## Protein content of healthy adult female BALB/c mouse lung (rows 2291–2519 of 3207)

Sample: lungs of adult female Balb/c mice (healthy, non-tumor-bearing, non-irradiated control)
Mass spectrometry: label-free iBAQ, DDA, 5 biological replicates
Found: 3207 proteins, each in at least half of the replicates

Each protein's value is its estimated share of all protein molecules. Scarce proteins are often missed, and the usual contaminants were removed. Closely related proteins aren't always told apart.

| gene | protein name | amount (ppm) | found in |
| --- | --- | --- | --- |
| Cdh11 | Cadherin-11 | 6.6 | 5/5 |
| Prrc1 | Protein PRRC1 | 6.6 | 4/5 |
| F3 | Tissue factor | 6.6 | 5/5 |
| Pou2f1 | POU domain, class 2, transcription factor 1 | 6.5 | 4/5 |
| Nr3c1 | Glucocorticoid receptor | 6.5 | 5/5 |
| Bpnt1 | 3'(2'),5'-bisphosphate nucleotidase 1 | 6.5 | 4/5 |
| Mrpl54 | Large ribosomal subunit protein mL54 | 6.5 | 3/5 |
| Ift81 | Intraflagellar transport protein 81 homolog | 6.5 | 5/5 |
| Actr1b | Beta-centractin | 6.5 | 5/5 |
| Slirp | SRA stem-loop-interacting RNA-binding protein, mitochondrial | 6.5 | 3/5 |
| Clcc1 | Chloride channel CLIC-like protein 1 | 6.5 | 5/5 |
| Ppp6r3 | Serine/threonine-protein phosphatase 6 regulatory subunit 3 | 6.5 | 5/5 |
| Oxr1 | Oxidation resistance protein 1 | 6.5 | 5/5 |
| C5 | Complement C5 | 6.5 | 5/5 |
| Afap1l1 | Actin filament-associated protein 1-like 1 | 6.4 | 5/5 |
| Trim25 | E3 ubiquitin/ISG15 ligase TRIM25 | 6.4 | 5/5 |
| Shroom2 | Protein Shroom2 | 6.4 | 5/5 |
| Rbm26 | RNA-binding protein 26 | 6.4 | 5/5 |
| Fnbp4 | Formin-binding protein 4 | 6.4 | 5/5 |
| Pycr2 | Pyrroline-5-carboxylate reductase 2 | 6.4 | 5/5 |
| Edc4 | Enhancer of mRNA-decapping protein 4 | 6.4 | 5/5 |
| Abcf1 | ATP-binding cassette sub-family F member 1 | 6.4 | 5/5 |
| Serpinb8 | Serpin B8 | 6.4 | 5/5 |
| Necap1 | Adaptin ear-binding coat-associated protein 1 | 6.4 | 4/5 |
| Lgals3bp | Galectin-3-binding protein | 6.4 | 5/5 |
| Idh3g | Isocitrate dehydrogenase [NAD] subunit gamma 1, mitochondrial | 6.4 | 5/5 |
| Plin2 | Perilipin-2 | 6.4 | 5/5 |
| Capn1 | Calpain-1 catalytic subunit | 6.3 | 5/5 |
| Zfp37 | Zinc finger protein 37 | 6.3 | 5/5 |
| Dpp3 | Dipeptidyl peptidase 3 | 6.3 | 5/5 |
| Mybphl | Myosin-binding protein H-like | 6.3 | 5/5 |
| Plg | Plasminogen | 6.3 | 5/5 |
| Otud4 | OTU domain-containing protein 4 | 6.3 | 5/5 |
| Cops3 | COP9 signalosome complex subunit 3 | 6.3 | 5/5 |
| Tbc1d10a | TBC1 domain family member 10A | 6.3 | 5/5 |
| Rbm39 | RNA-binding protein 39 | 6.3 | 5/5 |
| Gclc | Glutamate--cysteine ligase catalytic subunit | 6.3 | 5/5 |
| Plcb2 | 1-phosphatidylinositol 4,5-bisphosphate phosphodiesterase beta-2 | 6.2 | 5/5 |
| Copa | Coatomer subunit alpha | 6.2 | 5/5 |
| Wac | WW domain-containing adapter protein with coiled-coil | 6.2 | 5/5 |
| Plcb1 | 1-phosphatidylinositol 4,5-bisphosphate phosphodiesterase beta-1 | 6.2 | 5/5 |
| Xpnpep1 | Xaa-Pro aminopeptidase 1 | 6.2 | 5/5 |
| Epb41l3 | Band 4.1-like protein 3 | 6.2 | 5/5 |
| Kcmf1 | E3 ubiquitin-protein ligase KCMF1 | 6.2 | 5/5 |
| Sacm1l | Phosphatidylinositol-3-phosphatase SAC1 | 6.1 | 5/5 |
| Srrm2 | Serine/arginine repetitive matrix protein 2 | 6.1 | 5/5 |
| Tecr | Very-long-chain enoyl-CoA reductase | 6.1 | 4/5 |
| H6pd | GDH/6PGL endoplasmic bifunctional protein | 6.1 | 5/5 |
| Strn | Striatin | 6.1 | 5/5 |
| Ubfd1 | Ubiquitin domain-containing protein UBFD1 | 6.1 | 5/5 |
| Znf22 | Zinc finger protein 22 | 6.1 | 5/5 |
| Sec62 | Translocation protein SEC62 | 6.1 | 4/5 |
| Sntb2 | Beta-2-syntrophin | 6.1 | 5/5 |
| Sun2 | SUN domain-containing protein 2 | 6.1 | 5/5 |
| Azgp1 | Zinc-alpha-2-glycoprotein | 6.1 | 5/5 |
| Kars1 | Lysine--tRNA ligase | 6.1 | 5/5 |
| Get3 | ATPase GET3 | 6.1 | 5/5 |
| Clec2d/Clec2g | C-type lectin domain family 2 member D | 6.1 | 5/5 |
| Pycr3 | Pyrroline-5-carboxylate reductase 3 | 6.1 | 3/5 |
| Snx15 | Sorting nexin-15 | 6 | 5/5 |
| Abca8a | ABC-type organic anion transporter ABCA8A | 6 | 5/5 |
| Crocc | Rootletin | 6 | 5/5 |
| Brd4 | Bromodomain-containing protein 4 | 6 | 5/5 |
| Znf185 | Zinc finger protein 185 | 6 | 5/5 |
| Ap1g1 | AP-1 complex subunit gamma-1 | 6 | 5/5 |
| Bmp2k | BMP-2-inducible protein kinase | 6 | 5/5 |
| Acot9 | Acyl-coenzyme A thioesterase 9, mitochondrial | 6 | 5/5 |
| Mtcl1 | Microtubule cross-linking factor 1 | 6 | 5/5 |
| Larp7 | La-related protein 7 | 5.9 | 5/5 |
| Wipf2 | WAS/WASL-interacting protein family member 2 | 5.9 | 5/5 |
| Ruvbl2 | RuvB-like 2 | 5.9 | 5/5 |
| Igf1r | Insulin-like growth factor 1 receptor | 5.9 | 4/5 |
| Aco1 | Cytoplasmic aconitate hydratase | 5.9 | 5/5 |
| Stat3 | Signal transducer and activator of transcription 3 | 5.8 | 5/5 |
| Mafg | Transcription factor MafG | 5.8 | 5/5 |
| Nhlrc2 | NHL repeat-containing protein 2 | 5.8 | 5/5 |
| Phf2 | Lysine-specific demethylase PHF2 | 5.8 | 5/5 |
| Eln | Elastin | 5.8 | 5/5 |
| Prpf18 | Pre-mRNA-splicing factor 18 | 5.8 | 4/5 |
| Slc25a24 | Mitochondrial adenyl nucleotide antiporter SLC25A24 | 5.8 | 5/5 |
| Eml4 | Echinoderm microtubule-associated protein-like 4 | 5.8 | 5/5 |
| Dnttip1 | Deoxynucleotidyltransferase terminal-interacting protein 1 | 5.8 | 5/5 |
| Rbm7 | RNA-binding protein 7 | 5.7 | 4/5 |
| Mdm1 | Nuclear protein MDM1 | 5.7 | 5/5 |
| Phactr1 | Phosphatase and actin regulator 1 | 5.7 | 5/5 |
| Ahcyl2/Ahcyl1 | Putative adenosylhomocysteinase 3 | 5.7 | 5/5 |
| Magi1 | Membrane-associated guanylate kinase, WW and PDZ domain-containing protein 1 | 5.7 | 5/5 |
| Cfi | Complement factor I | 5.7 | 4/5 |
| Slc34a2 | Sodium-dependent phosphate transport protein 2B | 5.7 | 5/5 |
| Flot2 | Flotillin-2 | 5.7 | 5/5 |
| Eif3b | Eukaryotic translation initiation factor 3 subunit B | 5.7 | 5/5 |
| Tgfbi | Transforming growth factor-beta-induced protein ig-h3 | 5.7 | 5/5 |
| Chia | Acidic mammalian chitinase | 5.7 | 5/5 |
| Hnmt | Histamine N-methyltransferase | 5.7 | 5/5 |
| Vps28 | Vacuolar protein sorting-associated protein 28 homolog | 5.7 | 5/5 |
| Fxr1 | RNA-binding protein FXR1 | 5.7 | 5/5 |
| Cops7a | COP9 signalosome complex subunit 7a | 5.7 | 3/5 |
| Copb2 | Coatomer subunit beta' | 5.7 | 5/5 |
| Tollip | Toll-interacting protein | 5.6 | 3/5 |
| Hars1 | Histidine--tRNA ligase, cytoplasmic | 5.6 | 5/5 |
| Pptc7 | Protein phosphatase PTC7 homolog | 5.6 | 4/5 |
| Itgav | Integrin alpha-V | 5.6 | 5/5 |
| Raver1 | Ribonucleoprotein PTB-binding 1 | 5.6 | 5/5 |
| Rpl3 | Large ribosomal subunit protein uL3 | 5.6 | 5/5 |
| Aprt | Adenine phosphoribosyltransferase | 5.6 | 5/5 |
| Pcdhga4 | Protocadherin gamma-A4 | 5.6 | 4/5 |
| Casq2 | Calsequestrin-2 | 5.6 | 5/5 |
| Fnta | Protein farnesyltransferase/geranylgeranyltransferase type-1 subunit alpha | 5.6 | 5/5 |
| Ccar1 | Cell division cycle and apoptosis regulator protein 1 | 5.5 | 5/5 |
| Dbn1 | Drebrin | 5.5 | 4/5 |
| Nup98 | Nuclear pore complex protein Nup98-Nup96 | 5.5 | 5/5 |
| Qars1 | Glutamine--tRNA ligase | 5.5 | 5/5 |
| Mfge8 | Lactadherin | 5.5 | 5/5 |
| N4bp3 | NEDD4-binding protein 3 | 5.5 | 5/5 |
| Smc1a | Structural maintenance of chromosomes protein 1A | 5.5 | 5/5 |
| Rbm27 | RNA-binding protein 27 | 5.5 | 5/5 |
| Col18a1 | Collagen alpha-1(XVIII) chain | 5.5 | 5/5 |
| Pak1 | Serine/threonine-protein kinase PAK 1 | 5.5 | 5/5 |
| Syne2 | Nesprin-2 | 5.4 | 5/5 |
| Rpl18 | Large ribosomal subunit protein eL18 | 5.4 | 4/5 |
| Mtx2 | Metaxin-2 | 5.4 | 5/5 |
| Sgcb | Beta-sarcoglycan | 5.4 | 5/5 |
| Gmeb2 | Glucocorticoid modulatory element-binding protein 2 | 5.4 | 5/5 |
| Amotl1 | Angiomotin-like protein 1 | 5.3 | 5/5 |
| Rab12 | Ras-related protein Rab-12 | 5.3 | 4/5 |
| Tm9sf3 | Transmembrane 9 superfamily member 3 | 5.3 | 4/5 |
| Gda | Guanine deaminase | 5.3 | 5/5 |
| Dhrs7 | Dehydrogenase/reductase SDR family member 7 | 5.3 | 5/5 |
| Ipo5 | Importin-5 | 5.3 | 5/5 |
| Flii | Protein flightless-1 homolog | 5.3 | 4/5 |
| Cmbl | Carboxymethylenebutenolidase homolog | 5.3 | 5/5 |
| Mrpl53 | Large ribosomal subunit protein mL53 | 5.3 | 3/5 |
| Man2b1 | Lysosomal alpha-mannosidase | 5.2 | 5/5 |
| Uri1 | Unconventional prefoldin RPB5 interactor | 5.2 | 4/5 |
| Cdr2l | Cerebellar degeneration-related protein 2-like | 5.2 | 5/5 |
| Renbp | N-acylglucosamine 2-epimerase | 5.2 | 5/5 |
| Hcfc1 | Host cell factor 1 | 5.2 | 5/5 |
| Eps8 | Epidermal growth factor receptor kinase substrate 8 | 5.2 | 5/5 |
| Fut11 | GDP-fucose protein O-fucosyltransferase 4 | 5.2 | 5/5 |
| Parp1 | Poly [ADP-ribose] polymerase 1 | 5.2 | 5/5 |
| Mecr | Enoyl-[acyl-carrier-protein] reductase, mitochondrial | 5.2 | 4/5 |
| Eml2 | Echinoderm microtubule-associated protein-like 2 | 5.2 | 4/5 |
| Pepd | Xaa-Pro dipeptidase | 5.2 | 5/5 |
| U2surp | U2 snRNP-associated SURP motif-containing protein | 5.2 | 5/5 |
| Nup214 | Nuclear pore complex protein Nup214 | 5.2 | 5/5 |
| Fbl/Fbll1 | rRNA 2'-O-methyltransferase fibrillarin | 5.2 | 5/5 |
| Apmap | Adipocyte plasma membrane-associated protein | 5.1 | 5/5 |
| Sap30bp | SAP30-binding protein | 5.1 | 5/5 |
| Farsa | Phenylalanine--tRNA ligase alpha subunit | 5.1 | 5/5 |
| Poldip3 | Polymerase delta-interacting protein 3 | 5.1 | 5/5 |
| Pigr | Polymeric immunoglobulin receptor | 5.1 | 5/5 |
| Ncstn | Nicastrin | 5.1 | 4/5 |
| Cops4 | COP9 signalosome complex subunit 4 | 5.1 | 5/5 |
| Prpf31 | U4/U6 small nuclear ribonucleoprotein Prp31 | 5.1 | 5/5 |
| Cpt1a | Carnitine O-palmitoyltransferase 1, liver isoform | 5.1 | 5/5 |
| Nceh1 | Neutral cholesterol ester hydrolase 1 | 5.1 | 5/5 |
| Rufy1 | RUN and FYVE domain-containing protein 1 | 5.1 | 5/5 |
| Sun1 | SUN domain-containing protein 1 | 5.1 | 5/5 |
| Ptp4a2/Ptp4a1 | Protein tyrosine phosphatase type IVA 2 | 5.1 | 4/5 |
| Gigyf1 | GRB10-interacting GYF protein 1 | 5.1 | 5/5 |
| Eif4g2 | Eukaryotic translation initiation factor 4 gamma 2 | 5 | 5/5 |
| Nefm | Neurofilament medium polypeptide | 5 | 5/5 |
| Lmod1 | Leiomodin-1 | 5 | 5/5 |
| Tbc1d5 | TBC1 domain family member 5 | 5 | 5/5 |
| Rsph3b/Rsph3a | Radial spoke head protein 3 homolog B | 5 | 4/5 |
| Emc7 | Endoplasmic reticulum membrane protein complex subunit 7 | 5 | 5/5 |
| Cryz | Quinone oxidoreductase | 5 | 5/5 |
| Agap3 | Arf-GAP with GTPase, ANK repeat and PH domain-containing protein 3 | 5 | 5/5 |
| Mlip | Muscular LMNA-interacting protein | 5 | 5/5 |
| Ubl3 | Ubiquitin-like protein 3 | 4.9 | 4/5 |
| Mtco2 | Cytochrome c oxidase subunit 2 | 4.9 | 5/5 |
| Tnnt3 | Troponin T, fast skeletal muscle | 4.9 | 4/5 |
| Ubxn6 | UBX domain-containing protein 6 | 4.9 | 5/5 |
| Cdc42bpg | Serine/threonine-protein kinase MRCK gamma | 4.9 | 5/5 |
| Galk1 | Galactokinase | 4.9 | 4/5 |
| Gspt1 | Eukaryotic peptide chain release factor GTP-binding subunit ERF3A | 4.9 | 5/5 |
| Utp14a | U3 small nucleolar RNA-associated protein 14 homolog A | 4.9 | 5/5 |
| Zfp91 | E3 ubiquitin-protein ligase ZFP91 | 4.9 | 5/5 |
| Pkn1 | Serine/threonine-protein kinase N1 | 4.8 | 5/5 |
| Smarca5 | SWI/SNF-related matrix-associated actin-dependent regulator of chromatin subfamily A member 5 | 4.8 | 5/5 |
| Slc39a4 | Zinc transporter ZIP4 | 4.8 | 5/5 |
| Golm1 | Golgi membrane protein 1 | 4.8 | 5/5 |
| Scrn2 | Secernin-2 | 4.8 | 5/5 |
| Bnip1 | Vesicle transport protein SEC20 | 4.8 | 4/5 |
| Ptpn6 | Tyrosine-protein phosphatase non-receptor type 6 | 4.8 | 5/5 |
| Pds5b | Sister chromatid cohesion protein PDS5 homolog B | 4.8 | 5/5 |
| Ylpm1 | YLP motif-containing protein 1 | 4.8 | 5/5 |
| Fkbp8 | Peptidyl-prolyl cis-trans isomerase FKBP8 | 4.8 | 4/5 |
| Cfp | Properdin | 4.8 | 5/5 |
| Lama3 | Laminin subunit alpha-3 | 4.8 | 5/5 |
| Mbl1 | Mannose-binding protein A | 4.7 | 5/5 |
| Prorsd1 | Prolyl-tRNA synthetase associated domain-containing protein 1 | 4.7 | 4/5 |
| Dhx15 | ATP-dependent RNA helicase DHX15 | 4.7 | 4/5 |
| Hmbs | Porphobilinogen deaminase | 4.7 | 5/5 |
| Ptpn11 | Tyrosine-protein phosphatase non-receptor type 11 | 4.7 | 5/5 |
| Fam76b | Protein FAM76B | 4.7 | 5/5 |
| Pfkm | ATP-dependent 6-phosphofructokinase, muscle type | 4.7 | 5/5 |
| Map3k3/Map3k2 | Mitogen-activated protein kinase kinase kinase 3 | 4.7 | 4/5 |
| Cdc42bpb | Serine/threonine-protein kinase MRCK beta | 4.7 | 5/5 |
| Ero1a | ERO1-like protein alpha | 4.7 | 5/5 |
| Foxp1 | Forkhead box protein P1 | 4.7 | 5/5 |
| Flot1 | Flotillin-1 | 4.6 | 5/5 |
| Ndufa9 | NADH dehydrogenase [ubiquinone] 1 alpha subcomplex subunit 9, mitochondrial | 4.6 | 5/5 |
| Trap1 | Heat shock protein 75 kDa, mitochondrial | 4.6 | 5/5 |
| Eif3i | Eukaryotic translation initiation factor 3 subunit I | 4.6 | 5/5 |
| Prpf3 | U4/U6 small nuclear ribonucleoprotein Prp3 | 4.6 | 5/5 |
| Psma6 | Proteasome subunit alpha type-6 | 4.6 | 5/5 |
| Ddx19a | ATP-dependent RNA helicase DDX19A | 4.6 | 5/5 |
| Rars1 | Arginine--tRNA ligase, cytoplasmic | 4.6 | 5/5 |
| Myl11 | Myosin regulatory light chain 11 | 4.6 | 5/5 |
| Gsk3b | Glycogen synthase kinase-3 beta | 4.6 | 4/5 |
| Hsd17b8 | (3R)-3-hydroxyacyl-CoA dehydrogenase | 4.6 | 4/5 |
| Acap2 | Arf-GAP with coiled-coil, ANK repeat and PH domain-containing protein 2 | 4.6 | 5/5 |
| Gart | Trifunctional purine biosynthetic protein adenosine-3 | 4.5 | 5/5 |
| Cd14 | Monocyte differentiation antigen CD14 | 4.5 | 5/5 |
| Lad1 | Ladinin-1 | 4.5 | 5/5 |
| Hbb-bh1/Hbb-bh0 | Hemoglobin subunit beta-H1 | 4.5 | 5/5 |
| Asap1 | Arf-GAP with SH3 domain, ANK repeat and PH domain-containing protein 1 | 4.5 | 5/5 |
| Cherp | Calcium homeostasis endoplasmic reticulum protein | 4.5 | 5/5 |
| Mbd3 | Methyl-CpG-binding domain protein 3 | 4.5 | 5/5 |
| Prrc2b | Protein PRRC2B | 4.5 | 5/5 |
| Ripk1 | Receptor-interacting serine/threonine-protein kinase 1 | 4.5 | 5/5 |
| Hdhd2 | Haloacid dehalogenase-like hydrolase domain-containing protein 2 | 4.5 | 4/5 |
| Lsm14b | Protein LSM14 homolog B | 4.5 | 4/5 |
| Ppp1r10 | Serine/threonine-protein phosphatase 1 regulatory subunit 10 | 4.5 | 5/5 |
| Tma16 | Translation machinery-associated protein 16 | 4.5 | 5/5 |
| Atg3 | Ubiquitin-like-conjugating enzyme ATG3 | 4.5 | 5/5 |
| Coa7 | Cytochrome c oxidase assembly factor 7 | 4.5 | 3/5 |
| Ano6 | Anoctamin-6 | 4.5 | 5/5 |